## Protein composition of whole human saliva [1-298 of 1194]

Whole saliva from a single human donor was concentrated by acetone precipitation, digested with trypsin and measured by data-independent LC-MS/MS. The sample served as a test matrix for a simple acid-based, detergent-free preparation workflow. Peptides were matched against the human proteome together with proteomes of common oral bacteria. Whole saliva mixes glandular secretions with shed mouth-lining cells, leukocytes and small amounts of serum.

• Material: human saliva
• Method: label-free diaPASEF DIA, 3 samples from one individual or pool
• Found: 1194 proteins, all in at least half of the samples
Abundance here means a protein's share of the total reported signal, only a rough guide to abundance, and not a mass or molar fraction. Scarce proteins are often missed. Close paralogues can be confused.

• DEFA1 – Neutrophil defensin 1 [P59665]: 3.2%
• KRT4 – Keratin, type II cytoskeletal 4 [P19013]: 2.8%
• HBB – Hemoglobin subunit beta [P68871]: 2.7%
• HBA1 – Hemoglobin subunit alpha [P69905]: 2.6%
• KRT13 – Keratin, type I cytoskeletal 13 [P13646]: 2.6%
• LYZ – Lysozyme C [P61626]: 2.4%
• KRT5 – Keratin, type II cytoskeletal 5 [P13647]: 2.4%
• KRT6A – Keratin, type II cytoskeletal 6A [P02538]: 2.2%
• CST4 – Cystatin-S [P01036]: 2.2%
• IGHA1 – Immunoglobulin heavy constant alpha 1 [P01876]: 2.1%
• ANXA1 – Annexin A1 [P04083]: 2%
• AMY1B – Alpha-amylase 1B [P0DTE7]: 1.9%
• S100A8 – Protein S100-A8 [P05109]: 1.7%
• ALB – Albumin [P02768]: 1.6%
• KRT16 – Keratin, type I cytoskeletal 16 [P08779]: 1.5%
• H2BC12 – Histone H2B type 1-K [O60814]: 1.4%
• PIP – Prolactin-inducible protein [P12273]: 1.4%
• SPRR3 – Small proline-rich protein 3 [Q9UBC9]: 1.2%
• PIGR – Polymeric immunoglobulin receptor [P01833]: 1.2%
• KRT14 – Keratin, type I cytoskeletal 14 [P02533]: 1.2%
• ACTG1 – Actin, cytoplasmic 2 [P63261]: 1.2%
• DMBT1 – Scavenger receptor cysteine-rich domain-containing protein DMBT1 [Q9UGM3]: 1.1%
• KRT17 – Keratin, type I cytoskeletal 17 [Q04695]: 1.1%
• SLPI – Antileukoproteinase [P03973]: 1.1%
• KRT6B – Keratin, type II cytoskeletal 6B [P04259]: 1.1%
• MUC5B – Mucin-5B [Q9HC84]: 1.1%
• CRNN – Cornulin [Q9UBG3]: 1.1%
• IGHG1 – Immunoglobulin heavy constant gamma 1 [P01857]: 0.95%
• H4C1 – Histone H4 [P62805]: 0.86%
• JCHAIN – Immunoglobulin J chain [P01591]: 0.84%
• S100A9 – Protein S100-A9 [P06702]: 0.84%
• IGLC3 – Immunoglobulin lambda constant 3 [P0DOY3]: 0.76%
• KRT1 – Keratin, type II cytoskeletal 1 [P04264]: 0.74%
• IGKC – Immunoglobulin kappa constant [P01834]: 0.73%
• LTF – Lactotransferrin [P02788]: 0.72%
• IGHG2 – Immunoglobulin heavy constant gamma 2 [P01859]: 0.64%
• SPRR1A – Cornifin-A [P35321]: 0.61%
• ANXA2 – Annexin A2 [P07355]: 0.59%
• CA6 – Carbonic anhydrase 6 [P23280]: 0.59%
• H2AC20 – Histone H2A type 2-C [Q16777]: 0.59%
• LEG1 – Protein LEG1 homolog [Q6P5S2]: 0.58%
• AZGP1 – Zinc-alpha-2-glycoprotein [P25311]: 0.57%
• CST5 – Cystatin-D [P28325]: 0.55%
• CSTB – Cystatin-B [P04080]: 0.53%
• TGM3 – Protein-glutamine gamma-glutamyltransferase E [Q08188]: 0.48%
• GAPDH – Glyceraldehyde-3-phosphate dehydrogenase [P04406]: 0.48%
• KRT76 – Keratin, type II cytoskeletal 2 oral [Q01546]: 0.47%
• CST2 – Cystatin-SA [P09228]: 0.46%
• KRT10 – Keratin, type I cytoskeletal 10 [P13645]: 0.45%
• CST1 – Cystatin-SN [P01037]: 0.44%
• MUC7 – Mucin-7 [Q8TAX7]: 0.42%
• KRT78 – Keratin, type II cytoskeletal 78 [Q8N1N4]: 0.42%
• PPIA – Peptidyl-prolyl cis-trans isomerase A [P62937]: 0.41%
• FABP5 – Fatty acid-binding protein 5 [Q01469]: 0.41%
• TXN – Thioredoxin [P10599]: 0.41%
• H3C1 – Histone H3.1 [P68431]: 0.4%
• ZG16B – Pancreatic adenocarcinoma up-regulated factor [Q96DA0]: 0.38%
• CALML3 – Calmodulin-like protein 3 [P27482]: 0.38%
• TMSB4X – Thymosin beta-4 [P62328]: 0.38%
• EEF1A1 – Elongation factor 1-alpha 1 [P68104]: 0.37%
• IGKV3D-11 – Immunoglobulin kappa variable 3D-11 [A0A0A0MRZ8]: 0.35%
• MPO – Myeloperoxidase [P05164]: 0.35%
• KLK1 – Kallikrein-1 [P06870]: 0.33%
• PRH1 – Salivary acidic proline-rich phosphoprotein 1/2 [P02810]: 0.32%
• CTSG – Cathepsin G [P08311]: 0.32%
• SFN – 14-3-3 protein sigma [P31947]: 0.31%
• H1-2 – Histone H1.2 [P16403]: 0.3%
• HSPB1 – Heat shock protein beta-1 [P04792]: 0.29%
• YWHAZ – 14-3-3 protein zeta/delta [P63104]: 0.28%
• MIF – Macrophage migration inhibitory factor [P14174]: 0.28%
• SPRR1B – Cornifin-B [P22528]: 0.28%
• S100A14 – Protein S100-A14 [Q9HCY8]: 0.28%
• LGALS7 – Galectin-7 [P47929]: 0.27%
• HBD – Hemoglobin subunit delta [P02042]: 0.27%
• GSTP1 – Glutathione S-transferase P [P09211]: 0.26%
• SPRR2A – Small proline-rich protein 2A [P35326]: 0.26%
• ENO1 – Alpha-enolase [P06733]: 0.25%
• PRTN3 – Myeloblastin [P24158]: 0.24%
• JUP – Junction plakoglobin [P14923]: 0.24%
• PRDX1 – Peroxiredoxin-1 [Q06830]: 0.23%
• HSPA8 – Heat shock cognate 71 kDa protein [P11142]: 0.23%
• ALDOA – Fructose-bisphosphate aldolase A [P04075]: 0.22%
• CST3 – Cystatin-C [P01034]: 0.22%
• MYL6 – Myosin light polypeptide 6 [P60660]: 0.21%
• CRISP3 – Cysteine-rich secretory protein 3 [P54108]: 0.2%
• KRT9 – Keratin, type I cytoskeletal 9 [P35527]: 0.2%
• IGHM – Immunoglobulin heavy constant mu [P01871]: 0.2%
• IGKV2-30 – Immunoglobulin kappa variable 2-30 [P06310]: 0.2%
• PFN1 – Profilin-1 [P07737]: 0.2%
• A2ML1 – Alpha-2-macroglobulin-like protein 1 [A8K2U0]: 0.2%
• DSP – Desmoplakin [P15924]: 0.19%
• LDHA – L-lactate dehydrogenase A chain [P00338]: 0.19%
• PRR27 – Proline-rich protein 27 [Q6MZM9]: 0.19%
• SERPINA1 – Alpha-1-antitrypsin [P01009]: 0.19%
• IL1RN – Interleukin-1 receptor antagonist protein [P18510]: 0.18%
• IGKV4-1 – Immunoglobulin kappa variable 4-1 [P06312]: 0.17%
• ELANE – Neutrophil elastase [P08246]: 0.17%
• SCEL – Sciellin [O95171]: 0.17%
• CFL1 – Cofilin-1 [P23528]: 0.17%
• IGHV3-7 – Immunoglobulin heavy variable 3-7 [P01780]: 0.17%
• HSPA5 – Endoplasmic reticulum chaperone BiP [P11021]: 0.17%
• IGKV3-20 – Immunoglobulin kappa variable 3-20 [P01619]: 0.16%
• PPL – Periplakin [O60437]: 0.16%
• IVL – Involucrin [P07476]: 0.16%
• SERPINB5 – Serpin B5 [P36952]: 0.16%
• S100A16 – Protein S100-A16 [Q96FQ6]: 0.16%
• BPIFB2 – BPI fold-containing family B member 2 [Q8N4F0]: 0.15%
• KRT77 – Keratin, type II cytoskeletal 1b [Q7Z794]: 0.15%
• PKP1 – Plakophilin-1 [Q13835]: 0.15%
• PKM – Pyruvate kinase PKM [P14618]: 0.15%
• KRT73 – Keratin, type II cytoskeletal 73 [Q86Y46]: 0.15%
• RPS8 – Small ribosomal subunit protein eS8 [P62241]: 0.14%
• PGD – 6-phosphogluconate dehydrogenase, decarboxylating [P52209]: 0.14%
• H1-5 – Histone H1.5 [P16401]: 0.14%
• TF – Serotransferrin [P02787]: 0.14%
• SERPINB1 – Leukocyte elastase inhibitor [P30740]: 0.14%
• TUBB2A – Tubulin beta-2A chain [Q13885]: 0.14%
• AHNAK – Neuroblast differentiation-associated protein AHNAK [Q09666]: 0.14%
• TRIM29 – Tripartite motif-containing protein 29 [Q14134]: 0.14%
• AZU1 – Azurocidin [P20160]: 0.14%
• RPS27A – Ubiquitin-ribosomal protein eS31 fusion protein [P62979]: 0.13%
• LCN1 – Lipocalin-1 [P31025]: 0.13%
• S100A2 – Protein S100-A2 [P29034]: 0.12%
• KRT3 – Keratin, type II cytoskeletal 3 [P12035]: 0.12%
• TPI1 – Triosephosphate isomerase [P60174]: 0.12%
• LYPD3 – Ly6/PLAUR domain-containing protein 3 [O95274]: 0.12%
• SERPINB3 – Serpin B3 [P29508]: 0.11%
• HSPA1A – Heat shock 70 kDa protein 1A [P0DMV8]: 0.11%
• BPI – Bactericidal permeability-increasing protein [P17213]: 0.11%
• BPIFA2 – BPI fold-containing family A member 2 [Q96DR5]: 0.11%
• SPRR2F – Small proline-rich protein 2F [Q96RM1]: 0.11%
• S100A10 – Protein S100-A10 [P60903]: 0.11%
• S100A11 – Protein S100-A11 [P31949]: 0.1%
• EVPL – Envoplakin [Q92817]: 0.1%
• H2AC4 – Histone H2A type 1-B/E [P04908]: 0.1%
• ALDH3A2 – Aldehyde dehydrogenase family 3 member A2 [P51648]: 0.1%
• IGHV1-2 – Immunoglobulin heavy variable 1-2 [P23083]: 0.1%
• IGLV1-47 – Immunoglobulin lambda variable 1-47 [P01700]: 0.1%
• HP – Haptoglobin [P00738]: 0.1%
• MYL12B – Myosin regulatory light chain 12B [O14950]: 0.1%
• CEACAM1 – Cell adhesion molecule CEACAM1 [P13688]: 0.1%
• LCN2 – Neutrophil gelatinase-associated lipocalin [P80188]: 0.1%
• VIM – Vimentin [P08670]: 0.097%
• PRR4 – Proline-rich protein 4 [Q16378]: 0.097%
• PCBP1 – Poly(rC)-binding protein 1 [Q15365]: 0.097%
• EEF2 – Elongation factor 2 [P13639]: 0.094%
• ANXA3 – Annexin A3 [P12429]: 0.094%
• PSAP – Prosaposin [P07602]: 0.09%
• H2BC11 – Histone H2B type 1-J [P06899]: 0.09%
• PRDX6 – Peroxiredoxin-6 [P30041]: 0.089%
• TUBB4B – Tubulin beta-4B chain [P68371]: 0.089%
• ECM1 – Extracellular matrix protein 1 [Q16610]: 0.088%
• GSN – Gelsolin [P06396]: 0.087%
• HSP90AB1 – Heat shock protein HSP 90-beta [P08238]: 0.086%
• S100A6 – Protein S100-A6 [P06703]: 0.085%
• ACTC1 – Actin, alpha cardiac muscle 1 [P68032]: 0.085%
• APOA1 – Apolipoprotein A-I [P02647]: 0.081%
• ACTN4 – Alpha-actinin-4 [O43707]: 0.08%
• SH3BGRL3 – SH3 domain-binding glutamic acid-rich-like protein 3 [Q9H299]: 0.08%
• CA1 – Carbonic anhydrase 1 [P00915]: 0.079%
• KRT19 – Keratin, type I cytoskeletal 19 [P08727]: 0.077%
• RAC2 – Ras-related C3 botulinum toxin substrate 2 [P15153]: 0.077%
• HMGN2 – Non-histone chromosomal protein HMG-17 [P05204]: 0.076%
• TGM1 – Protein-glutamine gamma-glutamyltransferase K [P22735]: 0.076%
• EZR – Ezrin [P15311]: 0.075%
• IGHV3-72 – Immunoglobulin heavy variable 3-72 [A0A0B4J1Y9]: 0.074%
• KRT2 – Keratin, type II cytoskeletal 2 epidermal [P35908]: 0.073%
• P4HB – Protein disulfide-isomerase [P07237]: 0.073%
• PPIB – Peptidyl-prolyl cis-trans isomerase B [P23284]: 0.073%
• ATP5F1A – ATP synthase F(1) complex subunit alpha, mitochondrial [P25705]: 0.072%
• CAP1 – Adenylyl cyclase-associated protein 1 [Q01518]: 0.072%
• PGAM1 – Phosphoglycerate mutase 1 [P18669]: 0.072%
• CAPZA1 – F-actin-capping protein subunit alpha-1 [P52907]: 0.071%
• A2M – Alpha-2-macroglobulin [P01023]: 0.07%
• LMNA – Prelamin-A/C [P02545]: 0.07%
• KRT72 – Keratin, type II cytoskeletal 72 [Q14CN4]: 0.069%, found in 2 of 3
• PGK1 – Phosphoglycerate kinase 1 [P00558]: 0.068%
• TFF3 – Trefoil factor 3 [Q07654]: 0.068%
• IGHV3-23 – Immunoglobulin heavy variable 3-23 [P01764]: 0.068%
• PRDX5 – Peroxiredoxin-5, mitochondrial [P30044]: 0.067%
• ORM1 – Alpha-1-acid glycoprotein 1 [P02763]: 0.067%
• LPO – Lactoperoxidase [P22079]: 0.067%
• B2M – Beta-2-microglobulin [P61769]: 0.067%
• CAPZB – F-actin-capping protein subunit beta [P47756]: 0.065%
• LY6D – Lymphocyte antigen 6D [Q14210]: 0.064%
• CAPNS1 – Calpain small subunit 1 [P04632]: 0.062%
• DARS1 – Aspartate--tRNA ligase, cytoplasmic [P14868]: 0.062%
• C3 – Complement C3 [P01024]: 0.062%
• ERO1A – ERO1-like protein alpha [Q96HE7]: 0.062%
• RETN – Resistin [Q9HD89]: 0.061%
• FAM25A – Protein FAM25A [B3EWG3]: 0.061%
• KRT84 – Keratin, type II cuticular Hb4 [Q9NSB2]: 0.061%
• LGALS3 – Galectin-3 [P17931]: 0.061%
• IGKV1-5 – Immunoglobulin kappa variable 1-5 [P01602]: 0.061%
• KLK13 – Kallikrein-13 [Q9UKR3]: 0.06%
• WFDC2 – WAP four-disulfide core domain protein 2 [Q14508]: 0.06%
• CORO1A – Coronin-1A [P31146]: 0.06%
• TAGLN2 – Transgelin-2 [P37802]: 0.058%
• NME1 – Nucleoside diphosphate kinase A [P15531]: 0.058%
• IGHV5-51 – Immunoglobulin heavy variable 5-51 [A0A0C4DH38]: 0.058%
• RPS4X – Small ribosomal subunit protein eS4, X isoform [P62701]: 0.058%
• CAST – Calpastatin [P20810]: 0.057%
• CTSD – Cathepsin D [P07339]: 0.057%
• VAT1 – Synaptic vesicle membrane protein VAT-1 homolog [Q99536]: 0.056%
• RPL6 – Large ribosomal subunit protein eL6 [Q02878]: 0.055%
• CLIC3 – Chloride intracellular channel protein 3 [O95833]: 0.055%
• H1-4 – Histone H1.4 [P10412]: 0.055%
• MDH2 – Malate dehydrogenase, mitochondrial [P40926]: 0.055%
• TKT – Transketolase [P29401]: 0.055%
• TALDO1 – Transaldolase [P37837]: 0.054%
• PRDX2 – Peroxiredoxin-2 [P32119]: 0.054%
• RNASE3 – Eosinophil cationic protein [P12724]: 0.054%
• LY6G6C – Lymphocyte antigen 6 complex locus protein G6c [O95867]: 0.053%
• RPS25 – Small ribosomal subunit protein eS25 [P62851]: 0.053%
• FGB – Fibrinogen beta chain [P02675]: 0.053%
• TIMP1 – Metalloproteinase inhibitor 1 [P01033]: 0.052%
• EEF1G – Elongation factor 1-gamma [P26641]: 0.052%
• RAB10 – Ras-related protein Rab-10 [P61026]: 0.051%
• RPS21 – Small ribosomal subunit protein eS21 [P63220]: 0.051%
• RHOA – Transforming protein RhoA [P61586]: 0.051%
• TMPRSS11B – Transmembrane protease serine 11B [Q86T26]: 0.051%
• SPRR2D – Small proline-rich protein 2D [P22532]: 0.051%
• PDIA3 – Protein disulfide-isomerase A3 [P30101]: 0.051%
• HSPE1 – 10 kDa heat shock protein, mitochondrial [P61604]: 0.05%
• CD59 – CD59 glycoprotein [P13987]: 0.05%
• TPM4 – Tropomyosin alpha-4 chain [P67936]: 0.05%
• IL36A – Interleukin-36 alpha [Q9UHA7]: 0.05%
• APOA2 – Apolipoprotein A-II [P02652]: 0.05%
• CAMP – Cathelicidin antimicrobial peptide [P49913]: 0.05%
• MACROH2A1 – Core histone macro-H2A.1 [O75367]: 0.049%
• RPL4 – Large ribosomal subunit protein uL4 [P36578]: 0.049%
• IL18 – Interleukin-18 [Q14116]: 0.049%
• EEF1B2 – Elongation factor 1-beta [P24534]: 0.048%
• LCP1 – Plastin-2 [P13796]: 0.048%
• RPL7A – Large ribosomal subunit protein eL8 [P62424]: 0.047%
• MYH9 – Myosin-9 [P35579]: 0.046%
• NCCRP1 – F-box only protein 50 [Q6ZVX7]: 0.046%
• CAPN1 – Calpain-1 catalytic subunit [P07384]: 0.045%
• CLIC1 – Chloride intracellular channel protein 1 [O00299]: 0.045%
• CES2 – Cocaine esterase [O00748]: 0.045%
• RPS2 – Small ribosomal subunit protein uS5 [P15880]: 0.045%
• FKBP1A – Peptidyl-prolyl cis-trans isomerase FKBP1A [P62942]: 0.044%
• TUBA1C – Tubulin alpha-1C chain [Q9BQE3]: 0.044%
• RNH1 – Ribonuclease inhibitor [P13489]: 0.043%
• PLS3 – Plastin-3 [P13797]: 0.043%
• UPI0000051350: 0.043%
• SLC25A3 – Solute carrier family 25 member 3 [Q00325]: 0.042%
• MUC21 – Mucin-21 [Q5SSG8]: 0.042%
• LTA4H – Leukotriene A-4 hydrolase [P09960]: 0.041%
• TUBA4A – Tubulin alpha-4A chain [P68366]: 0.041%
• GBP6 – Guanylate-binding protein 6 [Q6ZN66]: 0.041%
• IGLL5 – Immunoglobulin lambda-like polypeptide 5 [B9A064]: 0.041%
• VDAC2 – Non-selective voltage-gated ion channel VDAC2 [P45880]: 0.041%
• FGG – Fibrinogen gamma chain [P02679]: 0.041%
• MNDA – Myeloid cell nuclear differentiation antigen [P41218]: 0.041%
• SPINK7 – Serine protease inhibitor Kazal-type 7 [P58062]: 0.04%
• CBR1 – Carbonyl reductase [NADPH] 1 [P16152]: 0.04%
• DSG1 – Desmoglein-1 [Q02413]: 0.04%
• NAMPT – Nicotinamide phosphoribosyltransferase [P43490]: 0.039%
• YWHAG – 14-3-3 protein gamma [P61981]: 0.039%
• ACTR3 – Actin-related protein 3 [P61158]: 0.039%
• HPX – Hemopexin [P02790]: 0.039%
• ARPC3 – Actin-related protein 2/3 complex subunit 3 [O15145]: 0.039%
• CDC42 – Cell division control protein 42 homolog [P60953]: 0.039%
• EIF4A1 – Eukaryotic initiation factor 4A-I [P60842]: 0.038%
• SPINK5 – Serine protease inhibitor Kazal-type 5 [Q9NQ38]: 0.038%
• PDCD6IP – Programmed cell death 6-interacting protein [Q8WUM4]: 0.038%
• EEF1D – Elongation factor 1-delta [P29692]: 0.038%
• RPL5 – Large ribosomal subunit protein uL18 [P46777]: 0.038%
• RPL23A – Large ribosomal subunit protein uL23 [P62750]: 0.037%
• CALML5 – Calmodulin-like protein 5 [Q9NZT1]: 0.037%
• CAPG – Macrophage-capping protein [P40121]: 0.037%
• BPIFB1 – BPI fold-containing family B member 1 [Q8TDL5]: 0.037%
• ARHGDIB – Rho GDP-dissociation inhibitor 2 [P52566]: 0.037%
• CTSB – Cathepsin B [P07858]: 0.037%
• CALR – Calreticulin [P27797]: 0.037%
• ALDH3A1 – Aldehyde dehydrogenase, dimeric NADP-preferring [P30838]: 0.037%
• TTR – Transthyretin [P02766]: 0.037%
• NIBAN2 – Protein Niban 2 [Q96TA1]: 0.036%
• GCA – Grancalcin [P28676]: 0.036%
• DYNLL1 – Dynein light chain 1, cytoplasmic [P63167]: 0.036%
• VCP – Transitional endoplasmic reticulum ATPase [P55072]: 0.036%
• PADI4 – Protein-arginine deiminase type-4 [Q9UM07]: 0.036%
• CSTA – Cystatin-A [P01040]: 0.036%
• DBI – Acyl-CoA-binding protein [P07108]: 0.036%
• RHCG – Ammonium transporter Rh type C [Q9UBD6]: 0.036%
• TWF1 – Twinfilin-1 [Q12792]: 0.035%
• ZNF185 – Zinc finger protein 185 [O15231]: 0.035%
• PRB3 – Basic salivary proline-rich protein 3 [Q04118]: 0.035%
• WDR1 – WD repeat-containing protein 1 [O75083]: 0.035%
• RPLP2 – Large ribosomal subunit protein P2 [P05387]: 0.035%
• CANX – Calnexin [P27824]: 0.035%
• PRSS27 – Serine protease 27 [Q9BQR3]: 0.034%
• HSPD1 – 60 kDa heat shock protein, mitochondrial [P10809]: 0.034%
• KLK10 – Kallikrein-10 [O43240]: 0.034%
• KRT8 – Keratin, type II cytoskeletal 8 [P05787]: 0.034%
• PEBP1 – Phosphatidylethanolamine-binding protein 1 [P30086]: 0.034%
• KRT36 – Keratin, type I cuticular Ha6 [O76013]: 0.034%

Salivary gland secretions are well represented, including alpha-amylase, the salivary cystatins (S, SN, SA, D), prolactin-inducible protein, carbonic anhydrase 6, mucin-5B and DMBT1, alongside the antimicrobials lysozyme, lactotransferrin and antileukoproteinase and the secretory IgA components (IGHA1, J chain, polymeric immunoglobulin receptor). Keratins 4 and 13 of non-keratinized oral epithelium and cornified-envelope proteins such as SPRR3 and cornulin come from shed mucosal cells, while neutrophil defensin 1 and S100-A8/A9 point to oral leukocytes. Hemoglobin and albumin near the top reflect blood and serum leaking into the mouth, which varies between collections. The percentages are shares of the total measured signal, not absolute amounts. The replicates are technical repeats of one donor's sample, so they show nothing about variation between individuals.